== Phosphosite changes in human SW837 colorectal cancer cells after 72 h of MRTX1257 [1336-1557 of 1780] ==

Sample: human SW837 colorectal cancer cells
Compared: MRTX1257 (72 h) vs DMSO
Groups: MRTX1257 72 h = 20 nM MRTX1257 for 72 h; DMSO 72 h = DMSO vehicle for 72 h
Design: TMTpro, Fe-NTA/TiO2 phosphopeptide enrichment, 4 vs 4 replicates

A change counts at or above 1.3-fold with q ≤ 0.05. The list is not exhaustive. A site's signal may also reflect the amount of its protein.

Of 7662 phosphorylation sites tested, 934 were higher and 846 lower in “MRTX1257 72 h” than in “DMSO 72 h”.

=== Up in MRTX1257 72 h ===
MAPRE2 S200, Microtubule-associated protein RP/EB family member 2 [Q15555]: 1.5-fold, 4/4 agree, q=0.006
SRRM2 S1421, Serine/arginine repetitive matrix protein 2 [Q9UQ35]: 1.5-fold, 4/4 agree, q=0.01
THRAP3 S737, Thyroid hormone receptor-associated protein 3 [Q9Y2W1]: 1.5-fold, 4/4 agree, q=0.02
ARHGEF17 S735, Rho guanine nucleotide exchange factor 17 [Q96PE2]: 1.5-fold, 4/4 agree, q=0.02
CLASP1 S646, CLIP-associating protein 1 [Q7Z460]: 1.5-fold, 4/4 agree, q=0.02
SRRM2 S1112, Serine/arginine repetitive matrix protein 2 [Q9UQ35]: 1.5-fold, 4/4 agree, q=0.04
KRT19 S58, Keratin, type I cytoskeletal 19 [P08727]: 1.5-fold, 4/4 agree, q=0.02
COPB2 S859, Coatomer subunit beta' [P35606]: 1.5-fold, 4/4 agree, q=0.008
FOXK1 S213, Forkhead box protein K1 [P85037]: 1.5-fold, 4/4 agree, q=0.01
ESYT2 S755, Extended synaptotagmin-2 [A0FGR8]: 1.5-fold, 4/4 agree, q=0.03
NR2F6 S34, Nuclear receptor subfamily 2 group F member 6 [P10588]: 1.5-fold, 4/4 agree, q=0.01
PML S504, Protein PML [P29590]: 1.5-fold, 4/4 agree, q=0.007
PLEKHG3 T1042, Pleckstrin homology domain-containing family G member 3 [A1L390]: 1.5-fold, 4/4 agree, q=0.02
RALGAPA2 S821, Ral GTPase-activating protein subunit alpha-2 [Q2PPJ7]: 1.5-fold, 4/4 agree, q=0.04
PRP4K S142, Serine/threonine-protein kinase PRP4 homolog [Q13523]: 1.5-fold, 4/4 agree, q=0.02
FAM83E S324, Protein FAM83E [Q2M2I3]: 1.5-fold, 4/4 agree, q=0.04
KMT2B S1035, Histone-lysine N-methyltransferase 2B [Q9UMN6]: 1.5-fold, 4/4 agree, q=0.04
CHAMP1 S653, Chromosome alignment-maintaining phosphoprotein 1 [Q96JM3]: 1.5-fold, 4/4 agree, q=0.02
DKC1 S451, H/ACA ribonucleoprotein complex subunit DKC1 [O60832]: 1.5-fold, 4/4 agree, q=0.04
MICALL1 S640, MICAL-like protein 1 [Q8N3F8]: 1.5-fold, 4/4 agree, q=0.005
PIK3C2B S155, Phosphatidylinositol 4-phosphate 3-kinase C2 domain-containing subunit beta [O00750]: 1.5-fold, 4/4 agree, q=0.01
WDR44 T219, WD repeat-containing protein 44 [Q5JSH3]: 1.5-fold, 4/4 agree, q=0.01
AHNAK2 S4419, Protein AHNAK2 [Q8IVF2]: 1.5-fold, 4/4 agree, q=0.04
SNTB2 S222, Beta-2-syntrophin [Q13425]: 1.5-fold, 4/4 agree, q=0.02
PLEKHG3 S1028, Pleckstrin homology domain-containing family G member 3 [A1L390]: 1.5-fold, 4/4 agree, q=0.02
PLCD3 T37, 1-phosphatidylinositol 4,5-bisphosphate phosphodiesterase delta-3 [Q8N3E9]: 1.5-fold, 4/4 agree, q=0.04
VIRMA S173, Protein virilizer homolog [Q69YN4]: 1.5-fold, 4/4 agree, q=0.02
NHSL3 S527, NHS-like protein 3 [Q9P206]: 1.5-fold, 4/4 agree, q=0.03
IRF2BP2 S240, Interferon regulatory factor 2-binding protein 2 [Q7Z5L9]: 1.5-fold, 4/4 agree, q=0.007
NOL8 S890, Nucleolar protein 8 [Q76FK4]: 1.5-fold, 4/4 agree, q=0.01
AHNAK2 S1710, Protein AHNAK2 [Q8IVF2]: 1.5-fold, 4/4 agree, q=0.007
ZNF318 S464, Zinc finger protein 318 [Q5VUA4]: 1.5-fold, 4/4 agree, q=0.009
ARVCF S343, Splicing regulator ARVCF [O00192]: 1.4-fold, 4/4 agree, q=0.04
ESYT2 S761, Extended synaptotagmin-2 [A0FGR8]: 1.4-fold, 4/4 agree, q=0.008
U2SURP S974, U2 snRNP-associated SURP motif-containing protein [O15042]: 1.4-fold, 4/4 agree, q=0.02
PPIG T611, Peptidyl-prolyl cis-trans isomerase G [Q13427]: 1.4-fold, 4/4 agree, q=0.04
PPL S830, Periplakin [O60437]: 1.4-fold, 4/4 agree, q=0.02
ABLIM1 S426, Actin-binding LIM protein 1 [O14639]: 1.4-fold, 4/4 agree, q=0.02
SMG1 T3573, Serine/threonine-protein kinase SMG1 [Q96Q15]: 1.4-fold, 4/4 agree, q=0.01
RBBP8NL S250, RBBP8 N-terminal-like protein [Q8NC74]: 1.4-fold, 4/4 agree, q=0.04
HNRNPUL2 S193, Heterogeneous nuclear ribonucleoprotein U-like protein 2 [Q1KMD3]: 1.4-fold, 4/4 agree, q=0.05
PDLIM2 S134, PDZ and LIM domain protein 2 [Q96JY6]: 1.4-fold, 4/4 agree, q=0.02
KMT2E S837, Inactive histone-lysine N-methyltransferase 2E [Q8IZD2]: 1.4-fold, 4/4 agree, q=0.03
ARHGAP23 S372, Rho GTPase-activating protein 23 [Q9P227]: 1.4-fold, 4/4 agree, q=0.02
CHAMP1 S286, Chromosome alignment-maintaining phosphoprotein 1 [Q96JM3]: 1.4-fold, 4/4 agree, q=0.01
SLC25A46 T44, Mitochondrial outer membrane protein SLC25A46 [Q96AG3]: 1.4-fold, 4/4 agree, q=0.01
KCTD12 S176, BTB/POZ domain-containing protein KCTD12 [Q96CX2]: 1.4-fold, 4/4 agree, q=0.02
UBN2 T252, Ubinuclein-2 [Q6ZU65]: 1.4-fold, 4/4 agree, q=0.01
RETREG3 T440, Reticulophagy regulator 3 [Q86VR2]: 1.4-fold, 4/4 agree, q=0.01
HBS1L S69, HBS1-like protein [Q9Y450]: 1.4-fold, 4/4 agree, q=0.02
AFF4 S706, AF4/FMR2 family member 4 [Q9UHB7]: 1.4-fold, 4/4 agree, q=0.01
AKAP9 S3842, A-kinase anchor protein 9 [Q99996]: 1.4-fold, 4/4 agree, q=0.01
MYO15B S1980, Unconventional myosin-XVB [Q96JP2]: 1.4-fold, 4/4 agree, q=0.02
PGRMC2 T211, Membrane-associated progesterone receptor component 2 [O15173]: 1.4-fold, 4/4 agree, q=0.03
PLEKHA4 S575, Pleckstrin homology domain-containing family A member 4 [Q9H4M7]: 1.4-fold, 4/4 agree, q=0.01
VGLL4 S103, Transcription cofactor vestigial-like protein 4 [Q14135]: 1.4-fold, 4/4 agree, q=0.01
RALGAPB T363, Ral GTPase-activating protein subunit beta [Q86X10]: 1.4-fold, 4/4 agree, q=0.03
BRCA1 S398, Breast cancer type 1 susceptibility protein [P38398]: 1.4-fold, 4/4 agree, q=0.03
ARID3A S77, AT-rich interactive domain-containing protein 3A [Q99856]: 1.4-fold, 4/4 agree, q=0.02
PARP4 T101, Protein mono-ADP-ribosyltransferase PARP4 [Q9UKK3]: 1.4-fold, 4/4 agree, q=0.006
PDLIM2 S197, PDZ and LIM domain protein 2 [Q96JY6]: 1.4-fold, 4/4 agree, q=0.007
TAB3 S385, TGF-beta-activated kinase 1 and MAP3K7-binding protein 3 [Q8N5C8]: 1.4-fold, 4/4 agree, q=0.008
MDC1 T404, Mediator of DNA damage checkpoint protein 1 [Q14676]: 1.4-fold, 4/4 agree, q=0.02
MYO18A S2041, Unconventional myosin-XVIIIa [Q92614]: 1.4-fold, 4/4 agree, q=0.04
GRHL2 T211, Grainyhead-like protein 2 homolog [Q6ISB3]: 1.4-fold, 4/4 agree, q=0.01
PHF14 T287, PHD finger protein 14 [O94880]: 1.4-fold, 4/4 agree, q=0.02
CERT1 S126, Ceramide transfer protein [Q9Y5P4]: 1.4-fold, 4/4 agree, q=0.03
ACIN1 S388, Apoptotic chromatin condensation inducer in the nucleus [Q9UKV3]: 1.4-fold, 4/4 agree, q=0.03
PLEKHG3 S643, Pleckstrin homology domain-containing family G member 3 [A1L390]: 1.4-fold, 4/4 agree, q=0.02
PCIF1 T150, mRNA (2'-O-methyladenosine-N(6)-)-methyltransferase [Q9H4Z3]: 1.4-fold, 4/4 agree, q=0.02
PLEC S4618, Plectin [Q15149]: 1.4-fold, 4/4 agree, q=0.02
TTC7A S679, Tetratricopeptide repeat protein 7A [Q9ULT0]: 1.4-fold, 4/4 agree, q=0.04
KRT19 S72, Keratin, type I cytoskeletal 19 [P08727]: 1.4-fold, 4/4 agree, q=0.01
TMPO T74, Lamina-associated polypeptide 2, isoform alpha [P42166]: 1.4-fold, 4/4 agree, q=0.02
NIBAN2 S665, Protein Niban 2 [Q96TA1]: 1.4-fold, 4/4 agree, q=0.005
TNKS1BP1 S429, 182 kDa tankyrase-1-binding protein [Q9C0C2]: 1.4-fold, 4/4 agree, q=0.02
SPTBN1 S2102, Spectrin beta chain, non-erythrocytic 1 [Q01082]: 1.4-fold, 4/4 agree, q=0.02
SRRM2 S231, Serine/arginine repetitive matrix protein 2 [Q9UQ35]: 1.4-fold, 4/4 agree, q=0.04
TBC1D10A S383, TBC1 domain family member 10A [Q9BXI6]: 1.4-fold, 4/4 agree, q=0.03
CDK18 S132, Cyclin-dependent kinase 18 [Q07002]: 1.4-fold, 4/4 agree, q=0.02
PACRGL S47, PACRG-like protein [Q8N7B6]: 1.4-fold, 4/4 agree, q=0.04
AHNAK S5731, Neuroblast differentiation-associated protein AHNAK [Q09666]: 1.4-fold, 4/4 agree, q=0.02
SPEN S1382, Msx2-interacting protein [Q96T58]: 1.4-fold, 4/4 agree, q=0.04
PHF14 S290, PHD finger protein 14 [O94880]: 1.4-fold, 4/4 agree, q=0.03
LMO7 S1593, LIM domain only protein 7 [Q8WWI1]: 1.4-fold, 4/4 agree, q=0.04
AHNAK S93, Neuroblast differentiation-associated protein AHNAK [Q09666]: 1.4-fold, 4/4 agree, q=0.02
TRAF4 S426, TNF receptor-associated factor 4 [Q9BUZ4]: 1.4-fold, 4/4 agree, q=0.03
TJP2 S415, Tight junction protein 2 [Q9UDY2]: 1.4-fold, 4/4 agree, q=0.04
PLEKHG3 S617, Pleckstrin homology domain-containing family G member 3 [A1L390]: 1.4-fold, 4/4 agree, q=0.006
ATF2 S328, Cyclic AMP-dependent transcription factor ATF-2 [P15336]: 1.4-fold, 4/4 agree, q=0.03
SRRM1 S465, Serine/arginine repetitive matrix protein 1 [Q8IYB3]: 1.4-fold, 4/4 agree, q=0.03
ARHGAP5 S1176, Rho GTPase-activating protein 5 [Q13017]: 1.4-fold, 4/4 agree, q=0.01
CDK13 S367, Cyclin-dependent kinase 13 [Q14004]: 1.4-fold, 4/4 agree, q=0.03
TBC1D1 S237, TBC1 domain family member 1 [Q86TI0]: 1.4-fold, 4/4 agree, q=0.05
PHLDB1 S470, Pleckstrin homology-like domain family B member 1 [Q86UU1]: 1.4-fold, 4/4 agree, q=0.03
SPTBN1 S2319, Spectrin beta chain, non-erythrocytic 1 [Q01082]: 1.4-fold, 4/4 agree, q=0.03
POLR2A S1892, DNA-directed RNA polymerase II subunit RPB1 [P24928]: 1.4-fold, 4/4 agree, q=0.03
DNM1 S774, Dynamin-1 [Q05193]: 1.4-fold, 4/4 agree, q=0.05
CDC42BPG S1462, Serine/threonine-protein kinase MRCK gamma [Q6DT37]: 1.4-fold, 4/4 agree, q=0.04
FOXK1 S445, Forkhead box protein K1 [P85037]: 1.4-fold, 4/4 agree, q=0.03
ASXL2 S224, Putative Polycomb group protein ASXL2 [Q76L83]: 1.4-fold, 4/4 agree, q=0.02
CARMIL1 S1150, F-actin-uncapping protein LRRC16A [Q5VZK9]: 1.4-fold, 4/4 agree, q=0.03
MACROH2A1 S173, Core histone macro-H2A.1 [O75367]: 1.4-fold, 4/4 agree, q=0.03
SEC16A S2083, Protein transport protein Sec16A [O15027]: 1.4-fold, 4/4 agree, q=0.02
KRT19 T70, Keratin, type I cytoskeletal 19 [P08727]: 1.4-fold, 4/4 agree, q=0.03
SRRT S67, Serrate RNA effector molecule homolog [Q9BXP5]: 1.4-fold, 4/4 agree, q=0.04
ACBD4 S166, Acyl-CoA-binding domain-containing protein 4 [Q8NC06]: 1.4-fold, 4/4 agree, q=0.01
ZNF185 S246, Zinc finger protein 185 [O15231]: 1.4-fold, 4/4 agree, q=0.02
ARFGEF2 S227, Brefeldin A-inhibited guanine nucleotide-exchange protein 2 [Q9Y6D5]: 1.4-fold, 4/4 agree, q=0.04
EPB41L1 S870, Band 4.1-like protein 1 [Q9H4G0]: 1.4-fold, 4/4 agree, q=0.03
NCOR2 S1017, Nuclear receptor corepressor 2 [Q9Y618]: 1.4-fold, 4/4 agree, q=0.03

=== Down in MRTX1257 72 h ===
CDC20 S41, Cell division cycle protein 20 homolog [Q12834]: 1.4-fold, 4/4 agree, q=0.01
CDV3 T182, Protein CDV3 homolog [Q9UKY7]: 1.4-fold, 4/4 agree, q=0.02
FAM53C S299, Protein FAM53C [Q9NYF3]: 1.4-fold, 4/4 agree, q=0.04
HSPA4 S647, Heat shock 70 kDa protein 4 [P34932]: 1.4-fold, 4/4 agree, q=0.03
MAP7 T277, Ensconsin [Q14244]: 1.4-fold, 4/4 agree, q=0.02
LRWD1 S243, Leucine-rich repeat and WD repeat-containing protein 1 [Q9UFC0]: 1.4-fold, 4/4 agree, q=0.02
RB1 S807, Retinoblastoma-associated protein [P06400]: 1.4-fold, 4/4 agree, q=0.04
TBC1D5 S44, TBC1 domain family member 5 [Q92609]: 1.4-fold, 4/4 agree, q=0.04
SLC35F2 S371, Solute carrier family 35 member F2 [Q8IXU6]: 1.4-fold, 4/4 agree, q=0.03
AHCTF1 S1160, Protein ELYS [Q8WYP5]: 1.4-fold, 4/4 agree, q=0.04
CIT S1971, Citron Rho-interacting kinase [O14578]: 1.4-fold, 4/4 agree, q=0.02
PGRMC1 S57, Membrane-associated progesterone receptor component 1 [O00264]: 1.4-fold, 4/4 agree, q=0.04
NUP88 S517, Nuclear pore complex protein Nup88 [Q99567]: 1.4-fold, 4/4 agree, q=0.01
ARID4B S296, AT-rich interactive domain-containing protein 4B [Q4LE39]: 1.4-fold, 4/4 agree, q=0.04
EIF3D S161, Eukaryotic translation initiation factor 3 subunit D [O15371]: 1.4-fold, 4/4 agree, q=0.02
LAMTOR1 S26, Ragulator complex protein LAMTOR1 [Q6IAA8]: 1.4-fold, 4/4 agree, q=0.02
OXR1 S346, Oxidation resistance protein 1 [Q8N573]: 1.4-fold, 4/4 agree, q=0.02
MADD S1239, MAP kinase-activating death domain protein [Q8WXG6]: 1.4-fold, 4/4 agree, q=0.02
STAMBPL1 S242, AMSH-like protease [Q96FJ0]: 1.4-fold, 4/4 agree, q=0.03
NHSL1 S328, NHS-like protein 1 [Q5SYE7]: 1.4-fold, 4/4 agree, q=0.009
TCP1 Y545, T-complex protein 1 subunit alpha [P17987]: 1.4-fold, 4/4 agree, q=0.03
RPLP2 S79, Large ribosomal subunit protein P2 [P05387]: 1.4-fold, 4/4 agree, q=0.02
SHROOM3 S1219, Protein Shroom3 [Q8TF72]: 1.4-fold, 4/4 agree, q=0.02
TPX2 S486, Targeting protein for Xklp2 [Q9ULW0]: 1.4-fold, 4/4 agree, q=0.05
HIRIP3 S125, HIRA-interacting protein 3 [Q9BW71]: 1.4-fold, 4/4 agree, q=0.02
EEF1B2 S8, Elongation factor 1-beta [P24534]: 1.4-fold, 4/4 agree, q=0.03
TRIP12 S1016, E3 ubiquitin-protein ligase TRIP12 [Q14669]: 1.4-fold, 4/4 agree, q=0.01
GAS2L3 S570, GAS2-like protein 3 [Q86XJ1]: 1.4-fold, 4/4 agree, q=0.01
CIAPIN1 S183, Anamorsin [Q6FI81]: 1.4-fold, 4/4 agree, q=0.02
PTPN12 S466, Tyrosine-protein phosphatase non-receptor type 12 [Q05209]: 1.4-fold, 4/4 agree, q=0.01
BAZ1A T731, Bromodomain adjacent to zinc finger domain protein 1A [Q9NRL2]: 1.4-fold, 4/4 agree, q=0.04
TRUB1 S11, Pseudouridylate synthase TRUB1 [Q8WWH5]: 1.4-fold, 4/4 agree, q=0.03
MSX1 S152, Homeobox protein MSX-1 [P28360]: 1.4-fold, 4/4 agree, q=0.03
HDGF S239, Hepatoma-derived growth factor [P51858]: 1.4-fold, 4/4 agree, q=0.02
HNRNPM S701, Heterogeneous nuclear ribonucleoprotein M [P52272]: 1.4-fold, 4/4 agree, q=0.01
EIF4B S406, Eukaryotic translation initiation factor 4B [P23588]: 1.4-fold, 4/4 agree, q=0.01
CEP170 S1112, Centrosomal protein of 170 kDa [Q5SW79]: 1.4-fold, 4/4 agree, q=0.02
NFATC2IP S369, NFATC2-interacting protein [Q8NCF5]: 1.4-fold, 4/4 agree, q=0.02
PCM1 S2023, Pericentriolar material 1 protein [Q15154]: 1.4-fold, 4/4 agree, q=0.05
CYB5B S85, Cytochrome b5 type B [O43169]: 1.4-fold, 4/4 agree, q=0.04
PPFIA3 S508, Liprin-alpha-3 [O75145]: 1.4-fold, 4/4 agree, q=0.03
FAM83H S1147, Protein FAM83H [Q6ZRV2]: 1.4-fold, 4/4 agree, q=0.01
ARFGAP1 S343, ADP-ribosylation factor GTPase-activating protein 1 [Q8N6T3]: 1.4-fold, 4/4 agree, q=0.05
PRKAR1A S83, cAMP-dependent protein kinase type I-alpha regulatory subunit [P10644]: 1.4-fold, 4/4 agree, q=0.007
RABGEF1 S132, Rab5 GDP/GTP exchange factor [Q9UJ41]: 1.4-fold, 4/4 agree, q=0.04
SMARCC1 S310, SWI/SNF complex subunit SMARCC1 [Q92922]: 1.4-fold, 4/4 agree, q=0.02
LRRC41 S357, Leucine-rich repeat-containing protein 41 [Q15345]: 1.4-fold, 4/4 agree, q=0.02
SRSF4 S78, Serine/arginine-rich splicing factor 4 [Q08170]: 1.4-fold, 4/4 agree, q=0.02
MORC2 T733, ATPase MORC2 [Q9Y6X9]: 1.4-fold, 4/4 agree, q=0.03
RERE S642, Arginine-glutamic acid dipeptide repeats protein [Q9P2R6]: 1.4-fold, 4/4 agree, q=0.02
ZRANB2 S188, Zinc finger Ran-binding domain-containing protein 2 [O95218]: 1.4-fold, 4/4 agree, q=0.05
TSSC4 S143, U5 small nuclear ribonucleoprotein TSSC4 [Q9Y5U2]: 1.4-fold, 4/4 agree, q=0.03
UFD1 S247, Ubiquitin recognition factor in ER-associated degradation protein 1 [Q92890]: 1.4-fold, 4/4 agree, q=0.03
SLAIN2 S413, SLAIN motif-containing protein 2 [Q9P270]: 1.4-fold, 4/4 agree, q=0.03
ADCY3 S525, Adenylate cyclase type 3 [O60266]: 1.4-fold, 4/4 agree, q=0.02
TJP2 S266, Tight junction protein 2 [Q9UDY2]: 1.4-fold, 4/4 agree, q=0.04
ASPM T622, Abnormal spindle-like microcephaly-associated protein [Q8IZT6]: 1.4-fold, 4/4 agree, q=0.02
INCENP T292, Inner centromere protein [Q9NQS7]: 1.4-fold, 4/4 agree, q=0.03
SRRM2 S875, Serine/arginine repetitive matrix protein 2 [Q9UQ35]: 1.4-fold, 4/4 agree, q=0.009
SRRM2 S876, Serine/arginine repetitive matrix protein 2 [Q9UQ35]: 1.4-fold, 4/4 agree, q=0.009
MDC1 S955, Mediator of DNA damage checkpoint protein 1 [Q14676]: 1.4-fold, 4/4 agree, q=0.02
MAP4 T620, Microtubule-associated protein 4 [P27816]: 1.4-fold, 4/4 agree, q=0.02
SMARCC1 T398, SWI/SNF complex subunit SMARCC1 [Q92922]: 1.4-fold, 4/4 agree, q=0.02
MAP7D1 S86, MAP7 domain-containing protein 1 [Q3KQU3]: 1.4-fold, 4/4 agree, q=0.02
ARHGAP12 S592, Rho GTPase-activating protein 12 [Q8IWW6]: 1.4-fold, 4/4 agree, q=0.02
EIF5 S229, Eukaryotic translation initiation factor 5 [P55010]: 1.4-fold, 4/4 agree, q=0.04
CKAP4 S17, Cytoskeleton-associated protein 4 [Q07065]: 1.4-fold, 4/4 agree, q=0.02
L1RE1 T203, LINE-1 retrotransposable element ORF1 protein [Q9UN81]: 1.4-fold, 4/4 agree, q=0.03
TBCC S168, Tubulin-specific chaperone C [Q15814]: 1.4-fold, 4/4 agree, q=0.04
PHF20 S488, PHD finger protein 20 [Q9BVI0]: 1.4-fold, 4/4 agree, q=0.02
COMT S267, Catechol O-methyltransferase [P21964]: 1.4-fold, 4/4 agree, q=0.03
FTSJ3 T573, pre-rRNA 2'-O-ribose RNA methyltransferase FTSJ3 [Q8IY81]: 1.4-fold, 4/4 agree, q=0.04
SHROOM3 S1021, Protein Shroom3 [Q8TF72]: 1.4-fold, 4/4 agree, q=0.03
CHD1 S89, Chromodomain-helicase-DNA-binding protein 1 [O14646]: 1.4-fold, 4/4 agree, q=0.02
STRBP S465, Spermatid perinuclear RNA-binding protein [Q96SI9]: 1.4-fold, 4/4 agree, q=0.03
CCDC86 S47, Coiled-coil domain-containing protein 86 [Q9H6F5]: 1.4-fold, 4/4 agree, q=0.01
JPT2 S97, Jupiter microtubule associated homolog 2 [Q9H910]: 1.4-fold, 4/4 agree, q=0.01
DNTTIP2 S141, Deoxynucleotidyltransferase terminal-interacting protein 2 [Q5QJE6]: 1.4-fold, 4/4 agree, q=0.04
DYNC1LI1 S207, Cytoplasmic dynein 1 light intermediate chain 1 [Q9Y6G9]: 1.4-fold, 4/4 agree, q=0.03
BRCA1 S1524, Breast cancer type 1 susceptibility protein [P38398]: 1.4-fold, 4/4 agree, q=0.03
TMPO T307, Lamina-associated polypeptide 2, isoform alpha [P42166]: 1.4-fold, 4/4 agree, q=0.04
EIF3J T109, Eukaryotic translation initiation factor 3 subunit J [O75822]: 1.4-fold, 4/4 agree, q=0.01
MTA2 S435, Metastasis-associated protein MTA2 [O94776]: 1.4-fold, 4/4 agree, q=0.04
GMPS S332, GMP synthase [glutamine-hydrolyzing] [P49915]: 1.4-fold, 4/4 agree, q=0.02
HIRIP3 S530, HIRA-interacting protein 3 [Q9BW71]: 1.4-fold, 4/4 agree, q=0.02
FGD6 S515, FYVE, RhoGEF and PH domain-containing protein 6 [Q6ZV73]: 1.4-fold, 4/4 agree, q=0.03
PPP4R2 S226, Serine/threonine-protein phosphatase 4 regulatory subunit 2 [Q9NY27]: 1.4-fold, 4/4 agree, q=0.03
OSBPL3 S410, Oxysterol-binding protein-related protein 3 [Q9H4L5]: 1.4-fold, 4/4 agree, q=0.03
MADD S820, MAP kinase-activating death domain protein [Q8WXG6]: 1.4-fold, 4/4 agree, q=0.008
GPRC5A S301, Retinoic acid-induced protein 3 [Q8NFJ5]: 1.4-fold, 4/4 agree, q=0.03
LMNB2 S420, Lamin-B2 [Q03252]: 1.4-fold, 4/4 agree, q=0.02
SYAP1 S269, Synapse-associated protein 1 [Q96A49]: 1.4-fold, 4/4 agree, q=0.02
CAMSAP3 S368, Calmodulin-regulated spectrin-associated protein 3 [Q9P1Y5]: 1.4-fold, 4/4 agree, q=0.02
DYNC1LI2 S406, Cytoplasmic dynein 1 light intermediate chain 2 [O43237]: 1.4-fold, 4/4 agree, q=0.03
RUNX2 S28, Runt-related transcription factor 2 [Q13950]: 1.4-fold, 4/4 agree, q=0.02
NUFIP1 S403, FMR1-interacting protein NUFIP1 [Q9UHK0]: 1.3-fold, 4/4 agree, q=0.01
CCDC85C S246, Coiled-coil domain-containing protein 85C [A6NKD9]: 1.3-fold, 4/4 agree, q=0.01
KIF18B S404, Kinesin-like protein KIF18B [Q86Y91]: 1.3-fold, 4/4 agree, q=0.02
TRAF7 S108, E3 ubiquitin-protein ligase TRAF7 [Q6Q0C0]: 1.3-fold, 4/4 agree, q=0.04
TBC1D25 S506, TBC1 domain family member 25 [Q3MII6]: 1.3-fold, 4/4 agree, q=0.02
MASTL S370, Serine/threonine-protein kinase greatwall [Q96GX5]: 1.3-fold, 4/4 agree, q=0.04
TNKS1BP1 S1103, 182 kDa tankyrase-1-binding protein [Q9C0C2]: 1.3-fold, 4/4 agree, q=0.04
YTHDF2 S39, YTH domain-containing family protein 2 [Q9Y5A9]: 1.3-fold, 4/4 agree, q=0.02
ATXN2 S784, Ataxin-2 [Q99700]: 1.3-fold, 4/4 agree, q=0.03
POLD3 T277, DNA polymerase delta subunit 3 [Q15054]: 1.3-fold, 4/4 agree, q=0.03
ABCF1 S109, ATP-binding cassette sub-family F member 1 [Q8NE71]: 1.3-fold, 4/4 agree, q=0.01
CLNS1A S102, Methylosome subunit pICln [P54105]: 1.3-fold, 4/4 agree, q=0.02
HEATR5B S1737, HEAT repeat-containing protein 5B [Q9P2D3]: 1.3-fold, 4/4 agree, q=0.04
DCP1A S523, mRNA-decapping enzyme 1A [Q9NPI6]: 1.3-fold, 4/4 agree, q=0.02
XPO5 S416, Exportin-5 [Q9HAV4]: 1.3-fold, 4/4 agree, q=0.02
RNF214 S154, RING finger protein 214 [Q8ND24]: 1.3-fold, 4/4 agree, q=0.02